Plasma serine protease inhibitor (SERPINA5) in Bos taurus

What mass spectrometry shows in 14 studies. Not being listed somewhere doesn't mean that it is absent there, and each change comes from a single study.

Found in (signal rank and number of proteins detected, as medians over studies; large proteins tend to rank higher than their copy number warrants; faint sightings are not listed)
- blood serum | no. 38 of 400 (1 study)
- blood plasma | no. 130 of 220 (2 studies, 120 to 140)
- milk | no. 210 of 400 (1 study)
- vitreous humor | no. 430 of 1200 (1 study)
- kidney | no. 1000 of 5200 (1 study)
- testis | no. 1200 of 4400 (1 study)
- 4-6 cell embryo | no. 1100 of 1600 (1 study)
- 8-12 cell embryo | no. 1100 of 1600 (1 study)
- rumen epithelium | no. 2100 of 3000 (1 study)
- granulosa cells | no. 2600 of 4100 (1 study)

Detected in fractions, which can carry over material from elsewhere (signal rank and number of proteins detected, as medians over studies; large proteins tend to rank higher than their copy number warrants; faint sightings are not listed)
- blood serum, filter-retained particles | no. 51 of 1100 (1 study)
- fetal bovine serum, small extracellular vesicles | no. 49 of 800 (1 study)

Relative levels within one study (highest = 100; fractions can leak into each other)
- ovarian medulla decellularized extracellular matrix 100, ovarian cortex decellularized extracellular matrix 75, oviduct decellularized extracellular matrix 37, endometrium decellularized extracellular matrix 35

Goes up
- pools of 4 in vivo-developed embryos from Holstein donor cows; blastocyst vs 8-12 cell stage: 12× (n=4)

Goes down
- small extracellular vesicles isolated by ultracentrifugation from foetal bovine serum; heat inactivation after EV depletion vs heat inactivation before EV depletion: 1.6× (n=3)